Title: Plcg2 (1-phosphatidylinositol 4,5-bisphosphate phosphodiesterase gamma-2) in Rattus norvegicus

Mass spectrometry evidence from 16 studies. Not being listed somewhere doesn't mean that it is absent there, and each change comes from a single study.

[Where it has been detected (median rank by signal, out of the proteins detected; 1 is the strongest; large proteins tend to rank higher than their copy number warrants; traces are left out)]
spleen | rank 780 of 2600 (1 study)
NR8383 macrophages | rank 630 of 1300 (1 study)
NR8383 cells | rank 1100 of 3700 (2 studies, 650 to 1500)
lung | rank 1600 of 5100 (3 studies, 1400 to 3300)
spinal cord | rank 3100 of 7100 (1 study)
kidney | rank 3500 of 7600 (2 studies, 2500 to 4400)
testis | rank 2800 of 4200 (2 studies, 1800 to 3800)
cardiomyocytes | rank 3200 of 5500 (1 study)
submandibular gland | rank 3200 of 4700 (1 study)
heart primordium | rank 4700 of 7200 (1 study)
neurointermediate lobe of pituitary | rank 5000 of 7800 (1 study)

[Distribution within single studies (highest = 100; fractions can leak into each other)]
spleen 100, lung 28, testis 24, kidney 12

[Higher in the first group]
right cerebral cortex of adult rats | MCAO with 7 days reperfusion vs sham | 1.9-fold (n=4)
right cerebral cortex of adult rats | MCAO with 14 days reperfusion vs sham | 1.6-fold (n=4)
hippocampus of young (1.5-month-old) male rats | NHE6 knockout vs wild type | 1.4-fold (n=7)
hippocampus of 8.5-month-old male rats | NHE6 knockout vs wild type | 1.3-fold (n=7)

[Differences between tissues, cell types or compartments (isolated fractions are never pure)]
femoral bone tissue of rats | defect callus with scaffold vs contralateral bone, non-diabetic rats, 21 days | 1.6-fold lower (n=4)
femoral bone tissue of rats | defect callus with scaffold vs contralateral bone, diabetic rats, 21 days | 2-fold lower (n=4)